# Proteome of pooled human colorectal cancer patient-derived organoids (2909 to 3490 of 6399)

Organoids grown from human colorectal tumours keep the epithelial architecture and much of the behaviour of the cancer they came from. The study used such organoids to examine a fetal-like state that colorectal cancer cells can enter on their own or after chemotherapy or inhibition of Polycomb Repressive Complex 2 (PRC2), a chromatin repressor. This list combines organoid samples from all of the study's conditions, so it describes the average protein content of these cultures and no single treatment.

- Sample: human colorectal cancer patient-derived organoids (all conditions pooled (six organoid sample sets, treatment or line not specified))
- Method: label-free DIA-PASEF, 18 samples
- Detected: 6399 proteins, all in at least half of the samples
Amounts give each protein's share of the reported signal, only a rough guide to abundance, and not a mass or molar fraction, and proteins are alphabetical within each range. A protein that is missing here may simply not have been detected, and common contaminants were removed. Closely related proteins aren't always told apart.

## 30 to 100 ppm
Gene	Name
AASDHPPT	L-aminoadipate-semialdehyde dehydrogenase-phosphopantetheinyl transferase
AATF	Protein AATF
ABCC1	Multidrug resistance-associated protein 1
ABCF3	ATP-binding cassette sub-family F member 3
ACSF3	Malonate--CoA ligase ACSF3, mitochondrial
ACTR10	Actin-related protein 10
ADA	Adenosine deaminase
ADGRE5	Adhesion G protein-coupled receptor E5
AGAP1	Arf-GAP with GTPase, ANK repeat and PH domain-containing protein 1
AGPAT3	1-acyl-sn-glycerol-3-phosphate acyltransferase gamma
AKT1	RAC-alpha serine/threonine-protein kinase
AKT2	RAC-beta serine/threonine-protein kinase
AKTIP	AKT-interacting protein
ALAD	Delta-aminolevulinic acid dehydratase
ALDH1A3	Retinaldehyde dehydrogenase 3
ALDH4A1	Delta-1-pyrroline-5-carboxylate dehydrogenase, mitochondrial
ALG1	Chitobiosyldiphosphodolichol beta-mannosyltransferase
AMACR	Alpha-methylacyl-CoA racemase
ANAPC1	Anaphase-promoting complex subunit 1
ANAPC4	Anaphase-promoting complex subunit 4
ANK2	Ankyrin-2
ANKLE2	Ankyrin repeat and LEM domain-containing protein 2
ANKRD17	Ankyrin repeat domain-containing protein 17
ANKRD28	Serine/threonine-protein phosphatase 6 regulatory ankyrin repeat subunit A
ANKS1A	Ankyrin repeat and SAM domain-containing protein 1A
AOC1	Diamine oxidase [copper-containing]
AP3S1	AP-3 complex subunit sigma-1
APIP	Methylthioribulose-1-phosphate dehydratase
ARHGAP17	Rho GTPase-activating protein 17
ARHGAP35	Rho GTPase-activating protein 35
ARHGAP5	Rho GTPase-activating protein 5
ARNT	Aryl hydrocarbon receptor nuclear translocator
ARPC5	Actin-related protein 2/3 complex subunit 5
ARPC5L	Actin-related protein 2/3 complex subunit 5-like protein
ASAP2	Arf-GAP with SH3 domain, ANK repeat and PH domain-containing protein 2
ATAD1	Outer mitochondrial transmembrane helix translocase
ATG16L1	Autophagy-related protein 16-1
ATP2B4	Plasma membrane calcium-transporting ATPase 4
ATP6AP2	Renin receptor
ATXN2L	Ataxin-2-like protein
AUP1	Lipid droplet-regulating VLDL assembly factor AUP1
B3GNT2	N-acetyllactosaminide beta-1,3-N-acetylglucosaminyltransferase 2
B3GNT3	N-acetyllactosaminide beta-1,3-N-acetylglucosaminyltransferase 3
BACC1	BPTF-associated chromatin complex component 1
BAG5	BAG family molecular chaperone regulator 5
BCAM	Basal cell adhesion molecule
BDH1	D-beta-hydroxybutyrate dehydrogenase, mitochondrial
BIRC6	Dual E2 ubiquitin-conjugating enzyme/E3 ubiquitin-protein ligase BIRC6
BLOC1S6	Biogenesis of lysosome-related organelles complex 1 subunit 6
BMP4	Bone morphogenetic protein 4
BPNT2	Golgi-resident adenosine 3',5'-bisphosphate 3'-phosphatase
BYSL	Bystin
C19orf25	UPF0449 protein C19orf25
C2orf49	Ashwin
C8orf82	UPF0598 protein C8orf82
CA13	Carbonic anhydrase 13
CALB2	Calretinin
CBR4	3-oxoacyl-[acyl-carrier-protein] reductase
CCDC22	Coiled-coil domain-containing protein 22
CCDC51	Mitochondrial potassium channel
CCDC6	Coiled-coil domain-containing protein 6
CCNB1	G2/mitotic-specific cyclin-B1
CCNK	Cyclin-K
CCNY	Cyclin-Y
CDC23	Cell division cycle protein 23 homolog
CDC40	Pre-mRNA-processing factor 17
CDC42BPB	Serine/threonine-protein kinase MRCK beta
CDC73	Parafibromin
CDK5RAP1	Mitochondrial tRNA methylthiotransferase CDK5RAP1
CDK7	Cyclin-dependent kinase 7
CDS2	Phosphatidate cytidylyltransferase 2
CFDP1	Craniofacial development protein 1
CGN	Cingulin
CHCHD4	Mitochondrial intermembrane space import and assembly protein 40
CHMP4C	Charged multivesicular body protein 4c
CIAO1	Probable cytosolic iron-sulfur protein assembly protein CIAO1
CIB1	Calcium and integrin-binding protein 1
CKS1B	Cyclin-dependent kinases regulatory subunit 1
CLASP1	CLIP-associating protein 1
CLPP	ATP-dependent Clp protease proteolytic subunit, mitochondrial
CLPX	ATP-dependent clpX-like chaperone, mitochondrial
CMSS1	Protein CMSS1
CNNM4	Metal transporter CNNM4
COA6	Cytochrome c oxidase assembly factor 6 homolog
COG1	Conserved oligomeric Golgi complex subunit 1
COG4	Conserved oligomeric Golgi complex subunit 4
COPZ1	Coatomer subunit zeta-1
COQ7	NADPH-dependent 3-demethoxyubiquinone 3-hydroxylase, mitochondrial
COQ8B	Atypical kinase COQ8B, mitochondrial
CPD	Carboxypeptidase D
CPVL	Probable serine carboxypeptidase CPVL
CRNKL1	Crooked neck-like protein 1
CRTAP	Cartilage-associated protein
CSTF2	Cleavage stimulation factor subunit 2
CTR9	RNA polymerase-associated protein CTR9 homolog
CTSH	Pro-cathepsin H
CTSZ	Cathepsin Z
CUL5	Cullin-5
CUX1	Protein CASP
CWC15	Spliceosome-associated protein CWC15 homolog
CYB5R2	NADH-cytochrome b5 reductase 2
D2HGDH	D-2-hydroxyglutarate dehydrogenase, mitochondrial
DAD1	Dolichyl-diphosphooligosaccharide--protein glycosyltransferase subunit DAD1
DAP	Death-associated protein 1
DBNL	Drebrin-like protein
DBR1	Lariat debranching enzyme
DDB2	DNA damage-binding protein 2
DDX31	ATP-dependent DNA helicase DDX31
DDX49	Probable ATP-dependent RNA helicase DDX49
DDX52	Probable ATP-dependent RNA helicase DDX52
DHFR	Dihydrofolate reductase
DHODH	Dihydroorotate dehydrogenase (quinone), mitochondrial
DIDO1	Death-inducer obliterator 1
DIS3L	DIS3-like exonuclease 1
DNAJB12	DnaJ homolog subfamily B member 12
DOCK6	Dedicator of cytokinesis protein 6
DPF2	Zinc finger protein ubi-d4
DPP9	Dipeptidyl peptidase 9
DRG2	Developmentally-regulated GTP-binding protein 2
DSC2	Desmocollin-2
DYM	Dymeclin
EARS2	Nondiscriminating glutamyl-tRNA synthetase EARS2, mitochondrial
EDC3	Enhancer of mRNA-decapping protein 3
EIF2AK4	eIF-2-alpha kinase GCN2
EIF4ENIF1	Eukaryotic translation initiation factor 4E transporter
EIF4H	Eukaryotic translation initiation factor 4H
ELF1	ETS-related transcription factor Elf-1
ELP1	Elongator complex protein 1
ELP2	Elongator complex protein 2
EMC7	Endoplasmic reticulum membrane protein complex subunit 7
EMC8	ER membrane protein complex subunit 8
ENGASE	Cytosolic endo-beta-N-acetylglucosaminidase
EP300	Histone acetyltransferase p300
EPB41	Protein 4.1
EPB41L5	Band 4.1-like protein 5
EPHB2	Ephrin type-B receptor 2
EPS8	Epidermal growth factor receptor kinase substrate 8
ERBB2	Receptor tyrosine-protein kinase erbB-2
ERBIN	Erbin
ERCC6L	DNA excision repair protein ERCC-6-like
ERG28	Ergosterol biosynthetic protein 28 homolog
ERI3	ERI1 exoribonuclease 3
ETNK1	Ethanolamine kinase 1
EXOC3	Exocyst complex component 3
EXOC6B	Exocyst complex component 6B
EXOC7	Exocyst complex component 7
EXOSC1	Exosome complex component CSL4
EXOSC10	Exosome complex component 10
EXOSC5	Exosome complex component RRP46
EXOSC7	Exosome complex component RRP42
FADS2	Acyl-CoA 6-desaturase
FAF1	FAS-associated factor 1
FAM114A1	Protein NOXP20
FAM210A	Protein FAM210A
FAM83H	Protein FAM83H
FAM91A1	Protein FAM91A1
FAT1	Protocadherin Fat 1
FBXL18	F-box/LRR-repeat protein 18
FBXO7	F-box only protein 7
FGFBP1	Fibroblast growth factor-binding protein 1
FIBP	Acidic fibroblast growth factor intracellular-binding protein
FIP1L1	Pre-mRNA 3'-end-processing factor FIP1
FKBP15	FK506-binding protein 15
FKBP8	Peptidyl-prolyl cis-trans isomerase FKBP8
FMR1	Fragile X messenger ribonucleoprotein 1
FNTB	Protein farnesyltransferase subunit beta
FRYL	Protein furry homolog-like
FXN	Frataxin, mitochondrial
FXR2	RNA-binding protein FXR2
GAK	Cyclin-G-associated kinase
GATD1	Glutamine amidotransferase-like class 1 domain-containing protein 1
GBE1	1,4-alpha-glucan-branching enzyme
GCC2	GRIP and coiled-coil domain-containing protein 2
GDA	Guanine deaminase
GEMIN8	Gem-associated protein 8
GIGYF2	GRB10-interacting GYF protein 2
GLB1L2	Beta-galactosidase-1-like protein 2
GLE1	mRNA export factor GLE1
GM2A	Ganglioside GM2 activator
GMPR2	GMP reductase 2
GNA11	Guanine nucleotide-binding protein subunit alpha-11
GNA13	Guanine nucleotide-binding protein subunit alpha-13
GOLGA4	Golgin subfamily A member 4
GOLGB1	Golgin subfamily B member 1
GON7	EKC/KEOPS complex subunit GON7
GPHN	Gephyrin
GPT2	Alanine aminotransferase 2
GRHL2	Grainyhead-like protein 2 homolog
GRN	Progranulin
GRWD1	Glutamate-rich WD repeat-containing protein 1
GSK3B	Glycogen synthase kinase-3 beta
GTF2H2	General transcription factor IIH subunit 2
GTF3C5	General transcription factor 3C polypeptide 5
GTPBP6	Putative GTP-binding protein 6
GXYLT1	Glucoside xylosyltransferase 1
GYG1	Glycogenin-1
HACD2	Very-long-chain (3R)-3-hydroxyacyl-CoA dehydratase 2
HAT1	Histone acetyltransferase type B catalytic subunit
HEATR5A	HEAT repeat-containing protein 5A
HECTD3	E3 ubiquitin-protein ligase HECTD3
HIGD2A	HIG1 domain family member 2A, mitochondrial
HINT3	Adenosine 5'-monophosphoramidase HINT3
HLTF	Helicase-like transcription factor
HNMT	Histamine N-methyltransferase
HOOK1	Protein Hook homolog 1
HS2ST1	Heparan sulfate 2-O-sulfotransferase 1
IBTK	Inhibitor of Bruton tyrosine kinase
IKBIP	Inhibitor of nuclear factor kappa-B kinase-interacting protein
INPP4B	Inositol polyphosphate 4-phosphatase type II
INTS10	Integrator complex subunit 10
INTS13	Integrator complex subunit 13
INTS9	Integrator complex subunit 9
IPO8	Importin-8
IQGAP3	Ras GTPase-activating-like protein IQGAP3
IRF3	Interferon regulatory factor 3
IRGQ	Immunity-related GTPase family Q protein
ISG15	Ubiquitin-like protein ISG15
ISYNA1	Inositol-3-phosphate synthase 1
ITGAV	Integrin alpha-V
ITGB5	Integrin beta-5
ITPK1	Inositol-tetrakisphosphate 1-kinase
KAT8	Histone acetyltransferase KAT8
KDSR	3-ketodihydrosphingosine reductase
KHK	Ketohexokinase
KIAA1671	Uncharacterized protein KIAA1671
KIAA2013	Uncharacterized protein KIAA2013
KIF22	Kinesin-like protein KIF22
KIF2C	Kinesin-like protein KIF2C
KIFBP	KIF-binding protein
KNTC1	Kinetochore-associated protein 1
KRI1	Protein KRI1 homolog
KTI12	Protein KTI12 homolog
KYAT3	Kynurenine--oxoglutarate transaminase 3
L1RE1	LINE-1 retrotransposable element ORF1 protein
LAMA3	Laminin subunit alpha-3
LAMTOR3	Ragulator complex protein LAMTOR3
LANCL2	LanC-like protein 2
LARP4B	La-related protein 4B
LCLAT1	Lysocardiolipin acyltransferase 1
LEMD2	LEM domain-containing protein 2
LEMD3	Inner nuclear membrane protein Man1
LPCAT1	Lysophosphatidylcholine acyltransferase 1
LPCAT3	Lysophospholipid acyltransferase 5
LPGAT1	Acyl-CoA:lysophosphatidylglycerol acyltransferase 1
LRCH1	Leucine-rich repeat and calponin homology domain-containing protein 1
LRRC40	Leucine-rich repeat-containing protein 40
LRRFIP2	Leucine-rich repeat flightless-interacting protein 2
LSM3	U6 snRNA-associated Sm-like protein LSm3
LUZP1	Leucine zipper protein 1
LYRM7	Complex III assembly factor LYRM7
MALT1	Mucosa-associated lymphoid tissue lymphoma translocation protein 1
MAP1S	Microtubule-associated protein 1S
MAP2K6	Dual specificity mitogen-activated protein kinase kinase 6
MAP3K6	Mitogen-activated protein kinase kinase kinase 6
MBD1	Methyl-CpG-binding domain protein 1
MBD2	Methyl-CpG-binding domain protein 2
MBNL1	Muscleblind-like protein 1
MBOAT1	Membrane-bound glycerophospholipid O-acyltransferase 1
MED1	Mediator of RNA polymerase II transcription subunit 1
MED15	Mediator of RNA polymerase II transcription subunit 15
MED23	Mediator of RNA polymerase II transcription subunit 23
MET	Hepatocyte growth factor receptor
METTL14	N(6)-adenosine-methyltransferase non-catalytic subunit METTL14
METTL15	12S rRNA N(4)-cytidine methyltransferase METTL15
MGAT5	Alpha-1,6-mannosylglycoprotein 6-beta-N-acetylglucosaminyltransferase A
MGST2	Microsomal glutathione S-transferase 2
MICU1	Calcium uptake protein 1, mitochondrial
MINK1	Misshapen-like kinase 1
MINPP1	Multiple inositol polyphosphate phosphatase 1
MKLN1	Muskelin
MON1B	Vacuolar fusion protein MON1 homolog B
MPG	DNA-3-methyladenine glycosylase
MPHOSPH8	M-phase phosphoprotein 8
MPZL1	Myelin protein zero-like protein 1
MRI1	Methylthioribose-1-phosphate isomerase
MRPL1	Large ribosomal subunit protein uL1m
MRPL21	Large ribosomal subunit protein bL21m
MRPL27	Large ribosomal subunit protein bL27m
MRPL30	Large ribosomal subunit protein uL30m
MRPL32	Large ribosomal subunit protein bL32m
MRPL46	Large ribosomal subunit protein mL46
MRPS12	Small ribosomal subunit protein uS12m
MRPS16	Small ribosomal subunit protein bS16m
MRPS17	Small ribosomal subunit protein uS17m
MRPS26	Small ribosomal subunit protein mS26
MRPS33	Small ribosomal subunit protein mS33
MRPS7	Small ribosomal subunit protein uS7m
MST1R	Macrophage-stimulating protein receptor
MSTO1	Protein misato homolog 1
MT-CO1	Cytochrome c oxidase subunit 1
MT-CO3	Cytochrome c oxidase subunit 3
MTCH1	Mitochondrial carrier homolog 1
MTFR1L	Mitochondrial fission regulator 1-like
MTX1	Metaxin-1
MVK	Mevalonate kinase
MYCBP	c-Myc-binding protein
MYO19	Unconventional myosin-XIX
MYO5C	Unconventional myosin-Vc
NAA20	N-alpha-acetyltransferase 20
NAA35	N-alpha-acetyltransferase 35, NatC auxiliary subunit
NAGLU	Alpha-N-acetylglucosaminidase
NBEAL2	Neurobeachin-like protein 2
NDE1	Nuclear distribution protein nudE homolog 1
NDUFA7	NADH dehydrogenase [ubiquinone] 1 alpha subcomplex subunit 7
NDUFB11	NADH dehydrogenase [ubiquinone] 1 beta subcomplex subunit 11, mitochondrial
NDUFB3	NADH dehydrogenase [ubiquinone] 1 beta subcomplex subunit 3
NDUFB4	NADH dehydrogenase [ubiquinone] 1 beta subcomplex subunit 4
NDUFB8	NADH dehydrogenase [ubiquinone] 1 beta subcomplex subunit 8, mitochondrial
NDUFV3	NADH dehydrogenase [ubiquinone] flavoprotein 3, mitochondrial
NEDD4L	E3 ubiquitin-protein ligase NEDD4-like
NFU1	NFU1 iron-sulfur cluster scaffold homolog, mitochondrial
NGDN	Neuroguidin
NIFK	MKI67 FHA domain-interacting nucleolar phosphoprotein
NISCH	Nischarin
NOA1	Nitric oxide-associated protein 1
NSMCE3	Non-structural maintenance of chromosomes element 3 homolog
NT5C3A	Cytosolic 5'-nucleotidase 3A
NUDCD2	NudC domain-containing protein 2
NUDT1	Oxidized purine nucleoside triphosphate hydrolase
NUP107	Nuclear pore complex protein Nup107
NUP35	Nucleoporin NUP35
NUP88	Nuclear pore complex protein Nup88
NXF1	Nuclear RNA export factor 1
OARD1	ADP-ribose glycohydrolase OARD1
ODR4	Protein odr-4 homolog
ORC5	Origin recognition complex subunit 5
OSBPL10	Oxysterol-binding protein-related protein 10
OSBPL11	Oxysterol-binding protein-related protein 11
OSBPL2	Oxysterol-binding protein-related protein 2
OSBPL9	Oxysterol-binding protein-related protein 9
OVCA2	Esterase OVCA2
OXA1L	Mitochondrial inner membrane protein OXA1L
OXCT1	Succinyl-CoA:3-ketoacid coenzyme A transferase 1, mitochondrial
OXSM	3-oxoacyl-[acyl-carrier-protein] synthase, mitochondrial
P3H1	Prolyl 3-hydroxylase 1
P4HA2	Prolyl 4-hydroxylase subunit alpha-2
PAM	Peptidyl-glycine alpha-amidating monooxygenase
PANK4	4'-phosphopantetheine phosphatase
PARD3	Partitioning defective 3 homolog
PBDC1	Protein PBDC1
PC	Pyruvate carboxylase, mitochondrial
PDCL3	Phosducin-like protein 3
PDXP	Chronophin
PEX11B	Peroxisomal membrane protein 11B
PEX14	Peroxisomal membrane protein PEX14
PEX3	Peroxisomal biogenesis factor 3
PFDN4	Prefoldin subunit 4
PGM2L1	Glucose 1,6-bisphosphate synthase
PGP	Glycerol-3-phosphate phosphatase
PHAX	Phosphorylated adapter RNA export protein
PHC2	Polyhomeotic-like protein 2
PHIP	PH-interacting protein
PHKA1	Phosphorylase b kinase regulatory subunit alpha, skeletal muscle isoform
PHKG2	Phosphorylase b kinase gamma catalytic chain, liver/testis isoform
PIEZO1	Piezo-type mechanosensitive ion channel component 1
PIGU	GPI-anchor transamidase component PIGU
PIH1D1	PIH1 domain-containing protein 1
PISD	Phosphatidylserine decarboxylase proenzyme, mitochondrial
PLAA	Phospholipase A-2-activating protein
PLAU	Urokinase-type plasminogen activator
PLEK2	Pleckstrin-2
PLEKHA7	Pleckstrin homology domain-containing family A member 7
PLRG1	Pleiotropic regulator 1
PLXNA1	Plexin-A1
PML	Protein PML
PNKP	Bifunctional polynucleotide phosphatase/kinase
POGLUT3	Protein O-glucosyltransferase 3
POLD2	DNA polymerase delta subunit 2
POLG2	DNA polymerase subunit gamma-2
POLR2A	DNA-directed RNA polymerase II subunit RPB1
POLR3D	DNA-directed RNA polymerase III subunit RPC4
POP1	Ribonucleases P/MRP protein subunit POP1
PPFIA4	Liprin-alpha-4
PPFIBP1	Liprin-beta-1
PPIE	Peptidyl-prolyl cis-trans isomerase E
PPM1A	Protein phosphatase 1A
PPP1R1B	Protein phosphatase 1 regulatory subunit 1B
PPP1R21	Protein phosphatase 1 regulatory subunit 21
PPP1R2B	Protein phosphatase inhibitor 2 family member B
PPP1R8	Nuclear inhibitor of protein phosphatase 1
PPP2R5A	Serine/threonine-protein phosphatase 2A 56 kDa regulatory subunit alpha isoform
PPP2R5C	Serine/threonine-protein phosphatase 2A 56 kDa regulatory subunit gamma isoform
PPP4R2	Serine/threonine-protein phosphatase 4 regulatory subunit 2
PPP6R2	Serine/threonine-protein phosphatase 6 regulatory subunit 2
PPT1	Palmitoyl-protein thioesterase 1
PPWD1	Peptidylprolyl isomerase domain and WD repeat-containing protein 1
PREPL	Prolyl endopeptidase-like
PROCR	Endothelial protein C receptor
PRSS8	Prostasin
PSMB4	Proteasome subunit beta type-4
PSMB6	Proteasome subunit beta type-6
PTER	N-acetyltaurine hydrolase
PTGR3	Prostaglandin reductase 3
PTPN12	Tyrosine-protein phosphatase non-receptor type 12
PTPRF	Receptor-type tyrosine-protein phosphatase F
PTTG1IP	Pituitary tumor-transforming gene 1 protein-interacting protein
PUM1	Pumilio homolog 1
PURA	Transcriptional activator protein Pur-alpha
PUS7	Pseudouridylate synthase 7 homolog
PYURF	Protein preY, mitochondrial
QRICH1	Transcriptional regulator QRICH1
QTRT2	Queuine tRNA-ribosyltransferase accessory subunit 2
RAB22A	Ras-related protein Rab-22A
RAB3D	Ras-related protein Rab-3D
RAB4A	Ras-related protein Rab-4A
RALBP1	RalA-binding protein 1
RALGAPA2	Ral GTPase-activating protein subunit alpha-2
RANBP3	Ran-binding protein 3
RB1	Retinoblastoma-associated protein
RBBP9	Serine hydrolase RBBP9
RBM17	Splicing factor 45
RBM22	Pre-mRNA-splicing factor RBM22
RBM26	RNA-binding protein 26
RBM28	RNA-binding protein 28
RBM4B	RNA-binding protein 4B
RBM7	RNA-binding protein 7
RCL1	RNA 3'-terminal phosphate cyclase-like protein
RDH13	Retinol dehydrogenase 13
RELCH	RAB11-binding protein RELCH
REPIN1	DNA-binding protein REPIN1
RFC4	Replication factor C subunit 4
RFK	Riboflavin kinase
RHOG	Rho-related GTP-binding protein RhoG
RHPN2	Rhophilin-2
RING1	E3 ubiquitin-protein ligase RING1
RMND5A	E3 ubiquitin-protein transferase RMND5A
RNF113A	E3 ubiquitin-protein ligase RNF113A
RNF149	E3 ubiquitin-protein ligase RNF149
RNF2	E3 ubiquitin-protein ligase RING2
RP2	Protein XRP2
RPA2	Replication protein A 32 kDa subunit
RPIA	Ribose-5-phosphate isomerase
RPL22L1	Ribosomal protein eL22-like
RPP40	Ribonuclease P protein subunit p40
RRM1	Ribonucleoside-diphosphate reductase large subunit
RRP1	Ribosomal RNA processing protein 1 homolog A
RRP1B	Ribosomal RNA processing protein 1 homolog B
RTF2	Replication termination factor 2
RUFY1	RUN and FYVE domain-containing protein 1
RUNX1	Runt-related transcription factor 1
SAP18	Histone deacetylase complex subunit SAP18
SCAF11	Protein SCAF11
SCD5	Stearoyl-CoA desaturase 5
SCRN2	Secernin-2
SCYL3	Protein-associating with the carboxyl-terminal domain of ezrin
SDF2	Stromal cell-derived factor 2
SEL1L	Protein sel-1 homolog 1
SELENOH	Selenoprotein H
SELENOO	Protein adenylyltransferase SelO, mitochondrial
SENP3	Sentrin-specific protease 3
SH2D4A	SH2 domain-containing protein 4A
SH3BGRL	Adapter SH3BGRL
SH3KBP1	SH3 domain-containing kinase-binding protein 1
SHPK	Sedoheptulokinase
SHTN1	Shootin-1
SIAE	Sialate O-acetylesterase
SIN3A	Paired amphipathic helix protein Sin3a
SIRT5	NAD-dependent protein deacylase sirtuin-5, mitochondrial
SLC1A4	Neutral amino acid transporter A
SLC25A15	Mitochondrial ornithine transporter 1
SLC27A4	Long-chain fatty acid transport protein 4
SLC30A7	Zinc transporter 7
SLC39A7	Zinc transporter SLC39A7
SLC4A1AP	Kanadaptin
SMAD4	Mothers against decapentaplegic homolog 4
SMARCA2	SWI/SNF-related matrix-associated actin-dependent regulator of chromatin subfamily A member 2
SMC2	Structural maintenance of chromosomes protein 2
SMG9	Nonsense-mediated mRNA decay factor SMG9
SMIM12	Small integral membrane protein 12
SMPD4	Sphingomyelin phosphodiesterase 4
SNIP1	Smad nuclear-interacting protein 1
SNX3	Sorting nexin-3
SNX5	Sorting nexin-5
SOD2	Superoxide dismutase [Mn], mitochondrial
SORBS1	Sorbin and SH3 domain-containing protein 1
SORBS2	Sorbin and SH3 domain-containing protein 2
SOX9	Transcription factor SOX-9
SP100	Nuclear autoantigen Sp-100
SPCS3	Signal peptidase complex subunit 3
SPECC1L	Cytospin-A
SPG7	Mitochondrial inner membrane m-AAA protease component paraplegin
SPIN1	Spindlin-1
SPRYD7	SPRY domain-containing protein 7
SPTBN2	Spectrin beta chain, non-erythrocytic 2
SQSTM1	Sequestosome-1
SRSF11	Serine/arginine-rich splicing factor 11
SSH3	Protein phosphatase Slingshot homolog 3
SSU72	RNA polymerase II subunit A C-terminal domain phosphatase SSU72
STAG2	Cohesin subunit SA-2
STAMBP	STAM-binding protein
STARD10	START domain-containing protein 10
STAT6	Signal transducer and activator of transcription 6
STK38	Serine/threonine-protein kinase 38
STRN3	Striatin-3
STX12	Syntaxin-12
STX3	Syntaxin-3
STX5	Syntaxin-5
SUGP1	SURP and G-patch domain-containing protein 1
SUPT5H	Transcription elongation factor SPT5
SURF1	Surfeit locus protein 1
SURF6	Surfeit locus protein 6
SVIL	Supervillin
TAF7	Transcription initiation factor TFIID subunit 7
TAPBP	Tapasin
TARS2	Threonine--tRNA ligase, mitochondrial
TBC1D23	TBC1 domain family member 23
TBC1D5	TBC1 domain family member 5
TELO2	Telomere length regulation protein TEL2 homolog
TFG	Protein TFG
THNSL1	Threonine synthase-like 1
THOC5	THO complex subunit 5
TIGAR	Fructose-2,6-bisphosphatase TIGAR
TIMM17B	Mitochondrial import inner membrane translocase subunit Tim17-B
TLN2	Talin-2
TMEM120A	Transmembrane protein 120A
TMEM165	Putative divalent cation/proton antiporter TMEM165
TMEM245	Transmembrane protein 245
TMEM70	Transmembrane protein 70, mitochondrial
TMLHE	Trimethyllysine dioxygenase, mitochondrial
TMTC3	Protein O-mannosyl-transferase TMTC3
TMX2	Thioredoxin-related transmembrane protein 2
TMX4	Thioredoxin-related transmembrane protein 4
TNK1	Non-receptor tyrosine-protein kinase TNK1
TNPO2	Transportin-2
TOR1AIP1	Torsin-1A-interacting protein 1
TOR1B	Torsin-1B
TP53BP1	TP53-binding protein 1
TPM2	Tropomyosin beta chain
TPRKB	EKC/KEOPS complex subunit TPRKB
TRAM1	Translocating chain-associated membrane protein 1
TRAPPC10	Trafficking protein particle complex subunit 10
TRAPPC4	Trafficking protein particle complex subunit 4
TRIAP1	TP53-regulated inhibitor of apoptosis 1
TRIM47	E3 ubiquitin-protein ligase TRIM47
TRIM56	E3 ubiquitin-protein ligase TRIM56
TRIML2	Probable E3 ubiquitin-protein ligase TRIML2
TRIP11	Thyroid receptor-interacting protein 11
TRIP13	Pachytene checkpoint protein 2 homolog
TRMT5	tRNA (guanine(37)-N(1))-methyltransferase
TRMT6	tRNA (adenine(58)-N(1))-methyltransferase non-catalytic subunit TRM6
TRPM4	Transient receptor potential cation channel subfamily M member 4
TSEN34	tRNA-splicing endonuclease subunit Sen34
TSR2	Pre-rRNA-processing protein TSR2 homolog
TXLNA	Alpha-taxilin
TXLNG	Gamma-taxilin
UBASH3B	Ubiquitin-associated and SH3 domain-containing protein B
UBE2G1	Ubiquitin-conjugating enzyme E2 G1
UBE2Z	Ubiquitin-conjugating enzyme E2 Z
UBE3C	Ubiquitin-protein ligase E3C
UBFD1	Ubiquitin domain-containing protein UBFD1
UBR5	E3 ubiquitin-protein ligase UBR5
UEVLD	Ubiquitin-conjugating enzyme E2 variant 3
UFSP2	Ufm1-specific protease 2
UHRF1	E3 ubiquitin-protein ligase UHRF1
UNC119B	Protein unc-119 homolog B
URB2	Unhealthy ribosome biogenesis protein 2 homolog
USP24	Ubiquitin carboxyl-terminal hydrolase 24
USP25	Ubiquitin carboxyl-terminal hydrolase 25
VAC14	Protein VAC14 homolog
VARS2	Valine--tRNA ligase, mitochondrial
VEZF1	Vascular endothelial zinc finger 1
VPS13A	Intermembrane lipid transfer protein VPS13A
VPS18	Vacuolar protein sorting-associated protein 18 homolog
VPS26B	Vacuolar protein sorting-associated protein 26B
VPS50	Syndetin
VRK2	Serine/threonine-protein kinase VRK2
VWA8	von Willebrand factor A domain-containing protein 8
WBP11	WW domain-binding protein 11
WDFY1	WD repeat and FYVE domain-containing protein 1
XRCC1	DNA repair protein XRCC1
XRN1	5'-3' exoribonuclease 1
YLPM1	YLP motif-containing protein 1
YTHDC1	YTH domain-containing protein 1
ZBTB7A	Zinc finger and BTB domain-containing protein 7A
ZC3H7B	Zinc finger CCCH domain-containing protein 7B
ZFC3H1	Zinc finger C3H1 domain-containing protein
ZFYVE16	Zinc finger FYVE domain-containing protein 16
ZNF148	Zinc finger protein 148
ZNF629	Zinc finger protein 629
ZNF638	Zinc finger protein 638
ZNHIT6	Box C/D snoRNA protein 1
ZRANB2	Zinc finger Ran-binding domain-containing protein 2